**Noc2l (Nucleolar complex protein 2 homolog) in Mus musculus**

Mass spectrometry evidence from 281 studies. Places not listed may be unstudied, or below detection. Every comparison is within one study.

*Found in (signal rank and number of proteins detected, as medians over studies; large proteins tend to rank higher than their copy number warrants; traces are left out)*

mast cells [rank 590 of 6600 (1 study)]
NSC-34 cells [rank 630 of 6300 (1 study)]
E0771 cells [rank 630 of 6000 (1 study)]
N9 microglia [rank 670 of 6300 (1 study)]
tendon [rank 420 of 2300 (1 study)]
ML-1 cells [rank 830 of 7000 (1 study)]
gastruloids [rank 760 of 5000 (1 study)]
Pfa1 cells [rank 710 of 4100 (1 study)]
B16-F10 cells [rank 980 of 7400 (1 study)]
activated CD4+ T cells [rank 860 of 4600 (2 studies, 770 to 960)]
IMG microglial cells [rank 1100 of 7700 (2 studies, 860 to 1400)]
MH22a cells [rank 1200 of 6300 (1 study)]
BV-2 cells [rank 1100 of 6100 (4 studies, 600 to 2300)]
embryo [rank 1200 of 5700 (1 study)]
pluripotent stem cells [rank 1300 of 7000 (1 study)]
Th2 cells [rank 1400 of 7200 (2 studies, 1300 to 1400)]
Neuro-2a cells [rank 1400 of 6900 (3 studies, 1200 to 1400)]
activated B cells [rank 1500 of 7800 (2 studies, 1100 to 1800)]
kidney medullary cells [rank 1100 of 4200 (1 study)]
LLC cells [rank 1300 of 5500 (1 study)]
somites [rank 1600 of 7500 (1 study)]
posterior presomitic mesoderm [rank 1600 of 7400 (1 study)]
anterior presomitic mesoderm [rank 1600 of 7500 (1 study)]
B16 cells [rank 1400 of 5600 (1 study)]
head [rank 1400 of 5800 (1 study)]
J774A.1 cells [rank 1400 of 5900 (1 study)]
Hepa 1-6 cells [rank 1500 of 6100 (2 studies, 730 to 2200)]
Th17 cells [rank 1300 of 4600 (2 studies, 1000 to 1600)]
hepatoma cells [rank 1800 of 8600 (1 study)]
embryonic stem cells [rank 1400 of 5000 (24 studies, middle half 990 to 1600)]
LM3 cells [rank 1600 of 5800 (1 study)]
induced regulatory T cells [rank 1300 of 3800 (1 study)]
Ba/F3 cells [rank 1500 of 4900 (3 studies, 820 to 1600)]
cancer-associated fibroblasts [rank 1600 of 5500 (1 study)]
Pfa1 embryonic fibroblasts [rank 1100 of 2800 (1 study)]
fibroblasts [rank 1700 of 6400 (2 studies, 1600 to 1800)]
T cells [rank 1700 of 6100 (3 studies, 1700 to 2300)]
Hoxb8-FL cells [rank 1100 of 2600 (1 study)]
CD8+ T cells [rank 1800 of 6600 (13 studies, middle half 1400 to 1900)]
naive CD4+ T cells [rank 1400 of 4200 (2 studies, 770 to 2100)]
immortalized bone marrow-derived macrophages [rank 1600 of 5100 (3 studies, 690 to 2100)]
KPK cells [rank 1300 of 3700 (1 study)]
RIL-175 cells [rank 970 of 1900 (1 study)]
cytotoxic T cells [rank 1800 of 6600 (5 studies, 1500 to 2200)]
naive CD8+ T cells [rank 1600 of 4700 (2 studies, 1500 to 1600)]
CGR8 cells [rank 1800 of 6000 (1 study)]
embryo head [rank 2000 of 7400 (1 study)]
mIMCD-3 cells [rank 1700 of 5100 (2 studies, 1300 to 2000)]
gonadal white adipocytes [rank 2100 of 7600 (1 study)]
Y1 cells [rank 1400 of 3400 (1 study)]
spermatogonia [rank 1800 of 5900 (2 studies, 1200 to 2400)]
embryonic fibroblasts [rank 1900 of 6400 (19 studies, middle half 1700 to 2400)]
hematopoietic progenitor cells [rank 1900 of 6600 (1 study)]
BMA3.1A7 cells [rank 1800 of 5500 (1 study)]
MEF cells [rank 1700 of 5100 (1 study)]
muscle satellite cells [rank 1300 of 2700 (1 study)]
CD4+ T cells [rank 2100 of 7100 (7 studies, 1700 to 2700)]
mammary tumor cells [rank 1300 of 2700 (1 study)]
blood progenitor cells [rank 2300 of 8300 (1 study)]
lung adenocarcinoma cells [rank 1900 of 5500 (1 study)]
primary myoblasts [rank 1800 of 5000 (2 studies, 1500 to 2200)]
immortalized macrophages [rank 1800 of 4900 (1 study)]
RAW264.7 cells [rank 1900 of 5300 (3 studies)]
KP-1 cells [rank 1600 of 3600 (1 study)]
T-cell blasts [rank 1700 of 4100 (1 study)]
CLU177 cells [rank 1700 of 4100 (1 study)]
lymph node T cells [rank 2200 of 7000 (1 study)]
lung tumor-derived cells [rank 1200 of 1800 (1 study)]
neural stem cells [rank 2100 of 6000 (2 studies, 1800 to 2500)]
colon epithelium (Mus musculus with Citrobacter rodentium) [rank 2200 of 6300 (1 study)]
NIH-3T3 cells [rank 2000 of 5300 (6 studies, 1400 to 2600)]
γδT17 cells [rank 2200 of 6100 (1 study)]
small cell lung cancer cells [rank 2200 of 5700 (1 study)]
MutuDC cells [rank 2300 of 6400 (1 study)]
lineage-negative bone marrow cells [rank 1800 of 4000 (1 study)]
CT26 cells [rank 1300 of 2100 (1 study)]
EpH4 cells [rank 1300 of 1800 (1 study)]
pre-B cells [rank 1600 of 3100 (1 study)]
muscle stem cells [rank 2400 of 6900 (1 study)]
lung fibroblasts [rank 2500 of 7100 (1 study)]
AML cells [rank 2300 of 5600 (1 study)]
intestinal organoids [rank 2200 of 5300 (2 studies, 1700 to 2700)]
intestinal epithelial cells [rank 2600 of 7300 (1 study)]
Hoxb8 progenitor cells [rank 2100 of 4800 (1 study)]
AML12 cells [rank 2300 of 5600 (2 studies, 1900 to 2800)]
activated splenocytes [rank 2200 of 5000 (1 study)]
bone marrow-derived macrophages [rank 2500 of 6300 (4 studies, 1900 to 3100)]
spleen B cells [rank 2500 of 5900 (2 studies, 2300 to 2600)]
pancreatic epithelial cells [rank 2400 of 5400 (1 study)]
pancreatic cancer cells [rank 2800 of 7100 (1 study)]
tenocytes [rank 2600 of 6200 (1 study)]
hepatocytes [rank 2900 of 7100 (2 studies, 2500 to 3200)]
cortical astrocytes [rank 2800 of 6500 (1 study)]
B cells [rank 2800 of 6800 (2 studies, 2500 to 3200)]
microglia [rank 2900 of 7200 (4 studies, 1100 to 5700)]
preCFU-E bone marrow progenitors [rank 2300 of 4400 (1 study)]
spleen T cells [rank 2000 of 3300 (1 study)]
bone marrow inflammatory monocytes [rank 2900 of 6700 (1 study)]
marginal zone B cells [rank 2500 of 4900 (1 study)]
splenic marginal zone B cells [rank 2500 of 4900 (1 study)]
colon [rank 3400 of 8700 (2 studies, 3300 to 3500)]
iKras PDAC cells [rank 2600 of 5100 (1 study)]
embryonic cerebral cortex [rank 2900 of 6200 (2 studies, 2800 to 3100)]
C2C12 cells [rank 2900 of 6100 (2 studies)]
GT1-7 cells [rank 2400 of 4200 (1 study)]
colon epithelial cells [rank 3300 of 6800 (3 studies, 2400 to 3800)]
small intestine epithelium [rank 2600 of 4200 (2 studies, 2200 to 3000)]
peritoneal macrophages [rank 3300 of 6800 (1 study)]
paw skin [rank 3300 of 6900 (2 studies, 3300 to 3400)]
MIN6 cells [rank 3000 of 5600 (2 studies, 2000 to 4100)]
preosteoclasts [rank 3000 of 5600 (1 study)]
osteoclasts [rank 2400 of 3400 (1 study)]
spinal cord macrophages [rank 3700 of 8400 (1 study)]
colon (Mus musculus with Citrobacter rodentium) [rank 2800 of 4700 (1 study)]
spermatocytes [rank 3400 of 7000 (1 study)]
neocortex [rank 3000 of 5100 (1 study)]
cortical GFP-negative cells [rank 2800 of 4700 (1 study)]
kidney tubules [rank 3300 of 6100 (2 studies, 3100 to 3400)]
bEnd.3 cells [rank 3100 of 5600 (1 study)]
peritoneal exudate cells [rank 3000 of 4700 (1 study)]
macrophages [rank 3200 of 5500 (2 studies, 3000 to 3400)]
spinal cord stem cell cultures [rank 3800 of 7700 (1 study)]
lung [rank 4200 of 9400 (2 studies, 1800 to 6600)]
primary neurons [rank 4200 of 9200 (1 study)]
pancreas [rank 3800 of 7400 (2 studies, 3700 to 3900)]
kidney [rank 3500 of 6300 (6 studies, 3100 to 5800)]
preMegE bone marrow progenitors [rank 2900 of 4200 (1 study)]
bone marrow pro/pre-B cells [rank 2900 of 4200 (1 study)]
spinal cord neural stem cells [rank 3300 of 5400 (1 study)]
cortical neurons [rank 3500 of 6000 (5 studies, 3200 to 4200)]
cortical neurons (Mus musculus with West Nile virus) [rank 3200 of 4800 (1 study)]
jejunum [rank 3400 of 5400 (3 studies, 2500 to 4200)]
splenic red pulp macrophages [rank 3700 of 6400 (1 study)]
spleen [rank 4100 of 7800 (8 studies, middle half 3200 to 4400)]
thymus [rank 4100 of 7900 (2 studies, 3600 to 4700)]
pancreatic cancer organoids [rank 3400 of 5100 (1 study)]
skin fibroblasts [rank 3500 of 5400 (1 study)]
small intestine [rank 3700 of 6000 (2 studies, 3400 to 4000)]
kidney glomerulus [rank 4600 of 8800 (1 study)]
cardiac outflow tract [rank 3900 of 6200 (1 study)]
liver [rank 4200 of 7100 (15 studies, middle half 3200 to 4800)]
podocytes [rank 4300 of 7400 (1 study)]
ileum [rank 4100 of 6100 (1 study)]
ovary [rank 4400 of 6900 (2 studies, 3900 to 4900)]
testis [rank 5100 of 8900 (2 studies, 3600 to 6600)]
cultured microglia [rank 4600 of 7000 (1 study)]
forebrain [rank 5100 of 7600 (1 study)]
glomeruli [rank 6300 of 9700 (1 study)]
visceral adipose tissue [rank 6100 of 8700 (1 study)]
striatum [rank 6100 of 8800 (1 study)]
brain [rank 6800 of 11000 (1 study)]

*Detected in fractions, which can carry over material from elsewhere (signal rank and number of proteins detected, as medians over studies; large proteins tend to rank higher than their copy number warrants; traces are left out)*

pluripotent stem cells, chromatin [rank 180 of 5600 (1 study)]
embryonic stem cells, chromatin [rank 250 of 3400 (6 studies, 100 to 560)]
C2C12 cells, nucleus [rank 410 of 5800 (1 study)]
epiblast stem cells, chromatin [rank 400 of 4000 (1 study)]
early differentiated embryonic stem cells, chromatin [rank 430 of 4200 (1 study)]
embryonic stem cells, nucleus [rank 540 of 4900 (2 studies, 430 to 660)]
embryonic stem cells, mitotic chromosomes [rank 460 of 3100 (1 study)]
mesothelial cells, membranes [rank 840 of 6000 (1 study)]
hepatic stellate cells, membranes [rank 790 of 3900 (1 study)]
forebrain excitatory neurons, nucleus [rank 600 of 2100 (1 study)]
embryonic stem cells, nuclear extract [rank 1000 of 3800 (1 study)]
small intestinal epithelial cells, membranes [rank 1600 of 6400 (1 study)]

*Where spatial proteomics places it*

nucleus, non-chromatin [E14TG2a cells]
nucleolus [kidney]

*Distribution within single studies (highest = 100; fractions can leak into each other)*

blastocyst 100, morula 51, 8-cell embryo 34, 4-cell embryo 14
BV-2 cells 100, microglia 56, cultured microglia 14
liver 100, kidney 78, brain 52
paw skin 100, dorsal root ganglion 28, dorsal spinal cord 14
fractions of neural stem cells: nucleus 100, whole 29, cytosol 13

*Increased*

8-cell embryo vs 4-cell embryo, in mouse oocytes and preimplantation embryos: 2.4× (n=3)
LPS + IL-4 stimulation vs naive, in primary B cells from mouse lymph nodes, activated in culture: 5.4× (n=3)
activated vs naive, in primary B cells from mouse lymph nodes: 3.7× (n=3)
LPS and IL-4 (24 h) vs naive, in CD19+ B cells sorted from lymph nodes of adult C57BL/6 mice: 3.2× (n=3)
anti-CD40 (40 h) vs naive, in B cells purified from lymph nodes of adult C57BL/6 mice: 1.7× (n=3)
anti-CD40 + IL-4 (40 h) vs naive, in B cells purified from lymph nodes of adult C57BL/6 mice: 2.5× (n=3)
anti-IgM (40 h) vs naive, in B cells purified from lymph nodes of adult C57BL/6 mice: 3× (n=3)
anti-IgM + anti-CD40 (40 h) vs naive, in B cells purified from lymph nodes of adult C57BL/6 mice: 3.4× (n=3); this study has 2 more such comparisons
leukemia with heterozygous mutant IL7R vs control pro/pre-B cells, in sorted CD45-intermediate B220-intermediate IgM-negative pro- and pre-B cell precursors from bone marrow of mice: 2.1× (n=3)
leukemia with homozygous mutant IL7R vs control pro/pre-B cells, in sorted CD45-intermediate B220-intermediate IgM-negative pro- and pre-B cell precursors from bone marrow of mice: 2× (n=3)
CD3/CD28 activation for 24 h vs non-stimulated, empty vector, in primary CD4+ T cells from mice transduced with an empty vector: 1.8× (n=4)
CD3/CD28 activation for 48 h vs non-stimulated, empty vector, in primary CD4+ T cells from mice transduced with an empty vector: 1.8× (n=4)
CD3/CD28 stimulation for 48 h vs not stimulated, Foxk1 knockout, in CD8+ T cells from wild-type mice: 2.6× (n=4)
wild-type C. rodentium-attached cells (6 dpi) vs uninfected, in EpCAM+ colonic epithelial cells sorted from distal colon of C57BL/6 mice: 1.8× (n=3)
CRM12 C. rodentium-attached cells (6 dpi) vs uninfected, in EpCAM+ colonic epithelial cells sorted from distal colon of C57BL/6 mice: 2× (n=3)
CYLD-deficient vs wild-type, day 3 of reprogramming, in mouse embryonic fibroblasts and early iPSC colonies during reprogramming with Yamanaka factors: 1.6× (n=3)
CYLD-deficient vs wild-type, day 4 of reprogramming, in mouse embryonic fibroblasts and early iPSC colonies during reprogramming with Yamanaka factors: 1.9× (n=3)
wild-type Citrobacter rodentium infection vs uninfected, in intestinal epithelial cells isolated from the colon of mice: 2.5× (n=2)
ischemia-reperfusion injury vs sham, both on control diet, in kidney of male mice: 1.6× (n=3)
ischemia-reperfusion injury vs sham, both on methionine-deprived diet, in kidney of male mice: 1.6× (n=3)
liver-specific Lonp1 knockout vs wild type, in liver of mice: 2.4× (n=3)
24 h activation with anti-CD3/CD28 vs resting, young mice, in naive CD4+ T cells purified from spleens of mice: 5.8× (n=3)
siRNA knockdown vs negative control siRNA, in cultured NG2-positive pericytes from mouse skin: 1.6× (n=3)
round spermatids vs late diplotene spermatocytes, in sorted male germ cells from mouse testis: 2.7× (n=3)
spared nerve injury vs sham surgery, 14 days after, in sciatic nerve of 4-week-old male mice: 1.8× (n=6)

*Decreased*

Myc knockout vs control, in splenic follicular B cells from mice, sorted and activated in culture with anti-IgM and IL-4 for 24 h: 2.1× (n=3)
C. rodentium-attached vs non-attached cells, wild-type infection at 6 dpi, in EpCAM+ colonic epithelial cells sorted from distal colon of C57BL/6 mice: 2.2× (n=3)
C. rodentium-attached vs non-attached cells, CRM12 infection at 6 dpi, in EpCAM+ colonic epithelial cells sorted from distal colon of C57BL/6 mice: 1.6× (n=3)
oxaliplatin (50 uM, 48 h) vs vehicle, in cultured dorsal root ganglion explants of adult wild-type mice: 2.5× (n=4)
oxaliplatin (25 uM, 48 h) vs vehicle, in cultured dorsal root ganglion explants of adult wild-type mice: 2.4× (n=4)
2i + LIF medium vs serum + LIF medium, in chromatin purified by SPACE from 46C mouse embryonic stem cells: 1.7× (n=2)
96 h vs 0 h, in mouse embryonic stem cell-derived gastruloids: 1.7× (n=3)
120 h vs 0 h, in mouse embryonic stem cell-derived gastruloids: 1.5× (n=3)
day 4 neutrophils vs day 0 progenitors, control cells, in neutrophils differentiated from mouse Hoxb8 cells for 4 days vs mouse Hoxb8 cell-derived progenitors, before differentiation: 6.8× (n=3)
differentiated enterocyte-like state (Wnt inhibition with IWP-2) vs crypt-like state (Wnt stimulation with CHIR99021), in mini-gut organoids grown from mouse Lgr5+ intestinal stem cells in Matrigel: 2.5× (n=3)
differentiated (Wnt inhibition, IWP-2) vs crypt-like (Wnt stimulation, CHIR99021), in mini-gut organoids grown in Matrigel from mouse Lgr5+ intestinal stem cells: 2.3× (n=3)
old (24 months) vs young (3 months), in whole lung of C57BL/6 mice: quantified only in young (n=4)
450 mOsm/l medium vs 350 mOsm/l control, both at 37 °C, in quiescent primary lung fibroblasts from mice, grown to confluence in culture: 1.5× (n=2)
LPS (100 ng/ml, 24 h) vs untrained, in macrophages differentiated in culture from mouse Hoxb8 progenitors with M-CSF: 1.7× (n=4)
poly(I:C) (10 µg/ml, 24 h) vs untrained, in macrophages differentiated in culture from mouse Hoxb8 progenitors with M-CSF: 2× (n=4)
IgE, IL-4 and IL-33 vs untreated, in cultured primary mouse mast cells: 1.7× (n=4)

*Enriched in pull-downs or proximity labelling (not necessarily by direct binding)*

10 µM sterculic acid vs vehicle, no LPS, in streptavidin pull-downs of biotin-tetrazine clicked proteins from mouse DC2.4 dendritic cells: 2.3× (n=3)
10 µM sterculic acid vs vehicle, both after 100 ng/mL LPS for 24 h, in streptavidin pull-downs of biotin-tetrazine clicked proteins from mouse DC2.4 dendritic cells: 2.3× (n=3)
EU-labelled vs no-EU control, 0 h of NANOG degradation, in EU-RNA click-chemistry pull-downs from mouse embryonic stem cells: 5.3× (n=3)
EU-labelled vs no-EU control, 2 h of NANOG degradation, in EU-RNA click-chemistry pull-downs from mouse embryonic stem cells: quantified only in EU 2 h (n=3)
EU-labelled vs no-EU control, 6 h of NANOG degradation, in EU-RNA click-chemistry pull-downs from mouse embryonic stem cells: 2.3× (n=3)
FLAG-Trnp1 pull-down vs untagged Trnp1 control, in anti-FLAG pull-downs from nuclear extracts of mouse P19 cells expressing Trnp1: 2.5× (n=3)
EED pull-down from wild-type vs Eed knockout cells, in anti-EED pull-downs from mouse trophoblast stem cells: quantified only in wild type (n=3)

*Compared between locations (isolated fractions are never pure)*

brain capillary fraction vs whole brain lysate, in Mus musculus: 3.1× higher (n=4)
kidney vs liver, ZT4, in Mus musculus nuclear extract: 2.8× lower (n=3)
liver vs brain, in Mus musculus: 2.4× higher (n=2)
liver vs brain, in Mus musculus: 1.9× higher (n=2)
lung vs liver, ZT7, in Mus musculus nuclear extract: quantified only in Liver ZT7 (n=3)
nucleus vs whole cell input, in mouse neural stem cells: 3.5× higher (n=4)
nucleus vs cytosol, in mouse neural stem cells: 7.5× higher (n=4)
pDC vs cDC1, in Mus musculus: 2.2× lower (n=4)
pDC vs cDC2, in Mus musculus: 2.4× lower (n=4)
preCFU-E vs preMegE, both wild type, in Mus musculus: 1.7× higher (n=3)
TIS vs parental cell lysate, in Mus musculus T-cell blasts: quantified only in CD8 T cells (n=3)
exosomes vs parental cell lysate, in Mus musculus T-cell blasts: 2.1× lower (n=3)

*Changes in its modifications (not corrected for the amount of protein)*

S673 phosphorylation (Q9WV70): 450 mOsm/l medium vs 350 mOsm/l control, both at 37 °C, in quiescent primary lung fibroblasts from mice, grown to confluence in culture: 1.9× lower (n=2)
S674 phosphorylation (Q9WV70): 450 mOsm/l medium vs 350 mOsm/l control, both at 37 °C, in quiescent primary lung fibroblasts from mice, grown to confluence in culture: 1.4× lower (n=2)
S674 phosphorylation (Q9WV70): 32 °C vs 37 °C, both in 350 mOsm/l medium, in quiescent primary lung fibroblasts from mice, grown to confluence in culture: 1.3× higher (n=2)